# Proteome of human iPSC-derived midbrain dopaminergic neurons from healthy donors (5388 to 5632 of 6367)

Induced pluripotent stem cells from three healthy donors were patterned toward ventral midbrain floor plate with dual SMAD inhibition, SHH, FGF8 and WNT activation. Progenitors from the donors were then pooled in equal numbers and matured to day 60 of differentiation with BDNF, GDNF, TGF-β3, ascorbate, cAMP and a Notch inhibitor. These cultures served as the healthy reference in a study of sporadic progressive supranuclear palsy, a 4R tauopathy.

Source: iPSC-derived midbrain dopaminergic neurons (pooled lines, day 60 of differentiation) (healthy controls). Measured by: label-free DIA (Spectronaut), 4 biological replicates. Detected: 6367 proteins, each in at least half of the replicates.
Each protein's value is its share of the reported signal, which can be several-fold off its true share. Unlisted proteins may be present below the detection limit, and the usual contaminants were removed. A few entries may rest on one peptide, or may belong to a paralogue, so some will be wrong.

| symbol | protein name | amount (ppm) |
| --- | --- | --- |
| PRP4K | Serine/threonine-protein kinase PRP4 homolog | 8.3 |
| SV2C | Synaptic vesicle glycoprotein 2C | 8.3 |
| ASCC1 | Activating signal cointegrator 1 complex subunit 1 | 8.3 |
| CNOT11 | CCR4-NOT transcription complex subunit 11 | 8.2 |
| GAB1 | GRB2-associated-binding protein 1 | 8.2 |
| EPHA5 | Ephrin type-A receptor 5 | 8.2 |
| PTPRK | Receptor-type tyrosine-protein phosphatase kappa | 8.2 |
| ALG6 | Dolichyl pyrophosphate Man9GlcNAc2 alpha-1,3-glucosyltransferase | 8.2 |
| NFATC1 | Nuclear factor of activated T-cells, cytoplasmic 1 | 8.2 |
| MED30 | Mediator of RNA polymerase II transcription subunit 30 | 8.2 |
| CD82 | CD82 antigen | 8.2 |
| CDK9 | Cyclin-dependent kinase 9 | 8.2 |
| EIF2AK4 | eIF-2-alpha kinase GCN2 | 8.2 |
| ARHGAP18 | Rho GTPase-activating protein 18 | 8.2 |
| ERBB2 | Receptor tyrosine-protein kinase erbB-2 | 8.2 |
| TSEN34 | tRNA-splicing endonuclease subunit Sen34 | 8.1 |
| CDH10 | Cadherin-10 | 8.1 |
| GIGYF1 | GRB10-interacting GYF protein 1 | 8.1 |
| TFPI | Tissue factor pathway inhibitor | 8.1 |
| HDDC3 | Guanosine-3',5'-bis(diphosphate) 3'-pyrophosphohydrolase MESH1 | 8.1 |
| SMARCD2 | SWI/SNF-related matrix-associated actin-dependent regulator of chromatin subfamily D member 2 | 8.1 |
| TRABD | TraB domain-containing protein | 8.1 |
| ATF7 | Cyclic AMP-dependent transcription factor ATF-7 | 8.1 |
| PNPLA4 | Patatin-like phospholipase domain-containing protein 4 | 8.1 |
| SLC20A2 | Sodium-dependent phosphate transporter 2 | 8.1 |
| WBP1L | WW domain binding protein 1-like | 8.1 |
| HMGN5 | High mobility group nucleosome-binding domain-containing protein 5 | 8.1 |
| UBAC2 | Ubiquitin-associated domain-containing protein 2 | 8.1 |
| STK25 | Serine/threonine-protein kinase 25 | 8.1 |
| IKBKG | NF-kappa-B essential modulator | 8.1 |
| DNAAF5 | Dynein axonemal assembly factor 5 | 8 |
| TLCD3A | TLC domain-containing protein 3A | 8 |
| CRIP1 | Cysteine-rich protein 1 | 8 |
| VPS26C | Vacuolar protein sorting-associated protein 26C | 8 |
| SDK2 | Protein sidekick-2 | 8 |
| TPST1 | Protein-tyrosine sulfotransferase 1 | 8 |
| COL15A1 | Collagen alpha-1(XV) chain | 8 |
| HSPB8 | Heat shock protein beta-8 | 8 |
| GEMIN2 | Gem-associated protein 2 | 8 |
| ANKRD28 | Serine/threonine-protein phosphatase 6 regulatory ankyrin repeat subunit A | 8 |
| INTS15 | Integrator complex subunit 15 | 8 |
| YRDC | Threonylcarbamoyl-AMP synthase | 8 |
| MCOLN1 | Mucolipin-1 | 8 |
| SGSM1 | Small G protein signaling modulator 1 | 8 |
| PLRG1 | Pleiotropic regulator 1 | 8 |
| WNK3 | Serine/threonine-protein kinase WNK3 | 8 |
| NOL4L | Nucleolar protein 4-like | 8 |
| SERINC3 | Serine incorporator 3 | 8 |
| TTC4 | Tetratricopeptide repeat protein 4 | 7.9 |
| ZFYVE16 | Zinc finger FYVE domain-containing protein 16 | 7.9 |
| SMARCA2 | SWI/SNF-related matrix-associated actin-dependent regulator of chromatin subfamily A member 2 | 7.9 |
| KLHL41 | Kelch-like protein 41 | 7.9 |
| PRRX2 | Paired mesoderm homeobox protein 2 | 7.9 |
| NEDD1 | Protein NEDD1 | 7.9 |
| MFSD1 | Lysosomal dipeptide transporter MFSD1 | 7.9 |
| TMEM41A | Transmembrane protein 41A | 7.9 |
| MEMO1 | Protein MEMO1 | 7.9 |
| PRCC | Proline-rich protein PRCC | 7.9 |
| TCP11L1 | T-complex protein 11-like protein 1 | 7.9 |
| ENPEP | Glutamyl aminopeptidase | 7.9 |
| NIPA1 | Magnesium transporter NIPA1 | 7.9 |
| WASHC2A | WASH complex subunit 2A | 7.9 |
| ARHGAP36 | Rho GTPase-activating protein 36 | 7.9 |
| POLR3A | DNA-directed RNA polymerase III subunit RPC1 | 7.9 |
| UBR5 | E3 ubiquitin-protein ligase UBR5 | 7.9 |
| ABCC4 | ATP-binding cassette sub-family C member 4 | 7.9 |
| DHRS11 | Dehydrogenase/reductase SDR family member 11 | 7.9 |
| ACAP3 | Arf-GAP with coiled-coil, ANK repeat and PH domain-containing protein 3 | 7.9 |
| RPP14 | Ribonuclease P protein subunit p14 | 7.8 |
| MAPDA | N6-Methyl-AMP deaminase | 7.8 |
| NSUN4 | 5-cytosine rRNA methyltransferase NSUN4 | 7.8 |
| PNKP | Bifunctional polynucleotide phosphatase/kinase | 7.8 |
| FLVCR1 | Choline/ethanolamine transporter FLVCR1 | 7.8 |
| ADAMTSL4 | ADAMTS-like protein 4 | 7.8 |
| MED15 | Mediator of RNA polymerase II transcription subunit 15 | 7.8 |
| RCOR3 | REST corepressor 3 | 7.8 |
| NHERF2 | Na(+)/H(+) exchange regulatory cofactor NHE-RF2 | 7.8 |
| POMT2 | Protein O-mannosyl-transferase 2 | 7.8 |
| TRIP4 | Activating signal cointegrator 1 | 7.8 |
| SERPINB2 | Plasminogen activator inhibitor 2 | 7.8 |
| PKP2 | Plakophilin-2 | 7.8 |
| DENND4B | DENN domain-containing protein 4B | 7.8 |
| MRTO4 | mRNA turnover protein 4 homolog | 7.7 |
| TTL | Tubulin--tyrosine ligase | 7.7 |
| DNTTIP1 | Deoxynucleotidyltransferase terminal-interacting protein 1 | 7.7 |
| EIF2D | Eukaryotic translation initiation factor 2D | 7.7 |
| TPRA1 | Transmembrane protein adipocyte-associated 1 | 7.7 |
| SLC6A8 | Sodium- and chloride-dependent creatine transporter 1 | 7.7 |
| SLC8A2 | Sodium/calcium exchanger 2 | 7.7 |
| DDX47 | Probable ATP-dependent RNA helicase DDX47 | 7.7 |
| EIF1AD | Probable RNA-binding protein EIF1AD | 7.7 |
| AFAP1L2 | Actin filament-associated protein 1-like 2 | 7.7 |
| SMARCD3 | SWI/SNF-related matrix-associated actin-dependent regulator of chromatin subfamily D member 3 | 7.7 |
| HSP90AA2P | Heat shock protein HSP 90-alpha A2 | 7.7 |
| NCOA5 | Nuclear receptor coactivator 5 | 7.6 |
| GTF3C3 | General transcription factor 3C polypeptide 3 | 7.6 |
| PRMT6 | Protein arginine N-methyltransferase 6 | 7.6 |
| ATP6V0A2 | V-type proton ATPase 116 kDa subunit a 2 | 7.6 |
| ERCC2 | General transcription and DNA repair factor IIH helicase subunit XPD | 7.6 |
| SPIRE1 | Protein spire homolog 1 | 7.6 |
| MLF2 | Myeloid leukemia factor 2 | 7.6 |
| PLBD1 | Phospholipase B-like 1 | 7.6 |
| FCSK | L-fucose kinase | 7.6 |
| WDR70 | WD repeat-containing protein 70 | 7.6 |
| CUL7 | Cullin-7 | 7.6 |
| ENPP4 | Bis(5'-adenosyl)-triphosphatase ENPP4 | 7.6 |
| SYT2 | Synaptotagmin-2 | 7.6 |
| TGFB2 | Transforming growth factor beta-2 proprotein | 7.6 |
| TSSC4 | U5 small nuclear ribonucleoprotein TSSC4 | 7.6 |
| S1PR2 | Sphingosine 1-phosphate receptor 2 | 7.5 |
| PGGT1B | Geranylgeranyl transferase type-1 subunit beta | 7.5 |
| CPXM2 | Inactive carboxypeptidase-like protein X2 | 7.5 |
| NHP2 | H/ACA ribonucleoprotein complex subunit 2 | 7.5 |
| TRAF6 | TNF receptor-associated factor 6 | 7.5 |
| PCP4 | Calmodulin regulator protein PCP4 | 7.5 |
| UTP4 | U3 small nucleolar RNA-associated protein 4 homolog | 7.5 |
| MMP10 | Stromelysin-2 | 7.5 |
| PRORP | Mitochondrial ribonuclease P catalytic subunit | 7.5 |
| HECW2 | E3 ubiquitin-protein ligase HECW2 | 7.5 |
| LMF1 | Lipase maturation factor 1 | 7.5 |
| FBXO30 | F-box only protein 30 | 7.5 |
| FHIP2B | FHF complex subunit HOOK-interacting protein 2B | 7.5 |
| GOLGA1 | Golgin subfamily A member 1 | 7.5 |
| TOM1L1 | TOM1-like protein 1 | 7.5 |
| RRP15 | RRP15-like protein | 7.5 |
| CDH1 | Cadherin-1 | 7.5 |
| FBXO21 | F-box only protein 21 | 7.5 |
| RBM15 | RNA-binding protein 15 | 7.5 |
| BCL10 | B-cell lymphoma/leukemia 10 | 7.4 |
| ACTR3B | Actin-related protein 3B | 7.4 |
| NEDD4 | E3 ubiquitin-protein ligase NEDD4 | 7.4 |
| TMA16 | Translation machinery-associated protein 16 | 7.4 |
| SCAF8 | SR-related and CTD-associated factor 8 | 7.4 |
| ECM1 | Extracellular matrix protein 1 | 7.4 |
| ANKRD44 | Serine/threonine-protein phosphatase 6 regulatory ankyrin repeat subunit B | 7.4 |
| MED29 | Mediator of RNA polymerase II transcription subunit 29 | 7.4 |
| CDR2L | Cerebellar degeneration-related protein 2-like | 7.4 |
| CES2 | Cocaine esterase | 7.4 |
| P3H2 | Prolyl 3-hydroxylase 2 | 7.4 |
| KCNAB2 | Voltage-gated potassium channel subunit beta-2 | 7.4 |
| FADD | FAS-associated death domain protein | 7.3 |
| MAN2C1 | Alpha-mannosidase 2C1 | 7.3 |
| PTPN5 | Tyrosine-protein phosphatase non-receptor type 5 | 7.3 |
| MLH1 | DNA mismatch repair protein Mlh1 | 7.3 |
| IMPDH1 | Inosine-5'-monophosphate dehydrogenase 1 | 7.3 |
| TMOD1 | Tropomodulin-1 | 7.3 |
| FCHSD2 | F-BAR and double SH3 domains protein 2 | 7.3 |
| YBEY | Endoribonuclease YbeY | 7.3 |
| MKLN1 | Muskelin | 7.3 |
| GMIP | GEM-interacting protein | 7.3 |
| ARG1 | Arginase-1 | 7.3 |
| KALRN | Kalirin | 7.3 |
| PCIF1 | mRNA (2'-O-methyladenosine-N(6)-)-methyltransferase | 7.3 |
| PRPF38A | Pre-mRNA-splicing factor 38A | 7.3 |
| HERC1 | Probable E3 ubiquitin-protein ligase HERC1 | 7.3 |
| USP19 | Ubiquitin carboxyl-terminal hydrolase 19 | 7.3 |
| LRCH2 | Leucine-rich repeat and calponin homology domain-containing protein 2 | 7.3 |
| TRMT5 | tRNA (guanine(37)-N(1))-methyltransferase | 7.3 |
| GUCY1A1 | Guanylate cyclase soluble subunit alpha-1 | 7.3 |
| LTBP2 | Latent-transforming growth factor beta-binding protein 2 | 7.2 |
| ALKBH5 | RNA demethylase ALKBH5 | 7.2 |
| NAT10 | RNA cytidine acetyltransferase | 7.2 |
| ZNF622 | Cytoplasmic 60S subunit biogenesis factor ZNF622 | 7.2 |
| SCRG1 | Scrapie-responsive protein 1 | 7.2 |
| PPP1R1C | Protein phosphatase 1 regulatory subunit 1C | 7.2 |
| PLEKHM2 | Pleckstrin homology domain-containing family M member 2 | 7.2 |
| REM2 | GTP-binding protein REM 2 | 7.2 |
| EMG1 | Ribosomal RNA small subunit methyltransferase NEP1 | 7.2 |
| HSCB | Iron-sulfur cluster co-chaperone protein HscB | 7.2 |
| ZNF318 | Zinc finger protein 318 | 7.2 |
| FOXRED2 | FAD-dependent oxidoreductase domain-containing protein 2 | 7.2 |
| POM121C/POM121 | Nuclear envelope pore membrane protein POM 121C | 7.2 |
| TOR2A | Torsin-2A | 7.2 |
| DIMT1 | Dimethyladenosine transferase | 7.1 |
| CCDC9 | Coiled-coil domain-containing protein 9 | 7.1 |
| STX17 | Syntaxin-17 | 7.1 |
| MAN1A2 | Mannosyl-oligosaccharide 1,2-alpha-mannosidase IB | 7.1 |
| SNX14 | Sorting nexin-14 | 7.1 |
| INTS5 | Integrator complex subunit 5 | 7.1 |
| TRAF2 | TNF receptor-associated factor 2 | 7.1 |
| RNGTT | mRNA-capping enzyme | 7.1 |
| SNX24 | Sorting nexin-24 | 7.1 |
| FREM2 | FRAS1-related extracellular matrix protein 2 | 7.1 |
| SLC12A7 | Solute carrier family 12 member 7 | 7.1 |
| LMTK2 | Serine/threonine-protein kinase LMTK2 | 7 |
| PREX1 | Phosphatidylinositol 3,4,5-trisphosphate-dependent Rac exchanger 1 protein | 7 |
| PHLDB2 | Pleckstrin homology-like domain family B member 2 | 7 |
| PFKFB4 | 6-phosphofructo-2-kinase/fructose-2,6-bisphosphatase 4 | 7 |
| ANAPC5 | Anaphase-promoting complex subunit 5 | 7 |
| CRYGD | Gamma-crystallin D | 7 |
| VPS54 | Vacuolar protein sorting-associated protein 54 | 7 |
| TTC38 | Tetratricopeptide repeat protein 38 | 7 |
| PAF1 | RNA polymerase II-associated factor 1 homolog | 7 |
| GTF2E2 | Transcription initiation factor IIE subunit beta | 7 |
| GMPR | GMP reductase 1 | 7 |
| MRPL32 | Large ribosomal subunit protein bL32m | 6.9 |
| RBM4B | RNA-binding protein 4B | 6.9 |
| CLIC6 | Chloride intracellular channel protein 6 | 6.9 |
| STAG1 | Cohesin subunit SA-1 | 6.9 |
| NEXN | Nexilin | 6.9 |
| ELFN1/ELFN2 | Protein ELFN1 | 6.9 |
| ARHGEF9/SPATA13/ARHGEF4 | Rho guanine nucleotide exchange factor 9 | 6.9 |
| ITGA1 | Integrin alpha-1 | 6.9 |
| ODR4 | Protein odr-4 homolog | 6.9 |
| CMTM4 | CKLF-like MARVEL transmembrane domain-containing protein 4 | 6.9 |
| VAV2 | Guanine nucleotide exchange factor VAV2 | 6.9 |
| SOAT1 | Sterol O-acyltransferase 1 | 6.9 |
| TTC28 | Tetratricopeptide repeat protein 28 | 6.9 |
| PHLDA3 | Pleckstrin homology-like domain family A member 3 | 6.9 |
| KIF13B | Kinesin-like protein KIF13B | 6.9 |
| TBC1D20 | TBC1 domain family member 20 | 6.9 |
| RASGRF2 | Ras-specific guanine nucleotide-releasing factor 2 | 6.9 |
| PPP1R1A | Protein phosphatase 1 regulatory subunit 1A | 6.9 |
| KRTCAP2 | Dolichyl-diphosphooligosaccharide--protein glycosyltransferase subunit KCP2 | 6.8 |
| GLA | Alpha-galactosidase A | 6.8 |
| MYO1E | Unconventional myosin-Ie | 6.8 |
| RAB15 | Ras-related protein Rab-15 | 6.8 |
| RCC1L | RCC1-like G exchanging factor-like protein | 6.8 |
| ZYG11B | Protein zyg-11 homolog B | 6.8 |
| NOL6 | Nucleolar protein 6 | 6.8 |
| CASKIN1 | Caskin-1 | 6.8 |
| SERPING1 | Plasma protease C1 inhibitor | 6.8 |
| SCN2A | Sodium channel protein type 2 subunit alpha | 6.8 |
| LRP10 | Low-density lipoprotein receptor-related protein 10 | 6.8 |
| RENBP | N-acylglucosamine 2-epimerase | 6.8 |
| AKT2 | RAC-beta serine/threonine-protein kinase | 6.8 |
| TTC39C | Tetratricopeptide repeat protein 39C | 6.8 |
| CACNA1I | Voltage-dependent T-type calcium channel subunit alpha-1I | 6.8 |
| TRAF3IP1 | TRAF3-interacting protein 1 | 6.7 |
| SLC39A14 | Metal cation symporter ZIP14 | 6.7 |
| FAR1 | Fatty acyl-CoA reductase 1 | 6.7 |
| FBLIM1 | Filamin-binding LIM protein 1 | 6.7 |
| MPHOSPH8 | M-phase phosphoprotein 8 | 6.7 |
| FDX2 | Ferredoxin-2, mitochondrial | 6.7 |
| CEMIP | Cell migration-inducing and hyaluronan-binding protein | 6.7 |
| PDE1A | Dual specificity calcium/calmodulin-dependent 3',5'-cyclic nucleotide phosphodiesterase 1A | 6.7 |
| PACS2 | Phosphofurin acidic cluster sorting protein 2 | 6.7 |
| HMGN4 | High mobility group nucleosome-binding domain-containing protein 4 | 6.7 |
| CPLX1 | Complexin-1 | 6.7 |
| VMA22 | Vacuolar ATPase assembly protein VMA22 | 6.7 |
| SNTB1 | Beta-1-syntrophin | 6.7 |
| FRMD4A | FERM domain-containing protein 4A | 6.7 |
| S100A16 | Protein S100-A16 | 6.7 |
| IFT22 | Intraflagellar transport protein 22 homolog | 6.7 |
| NPR3 | Atrial natriuretic peptide receptor 3 | 6.6 |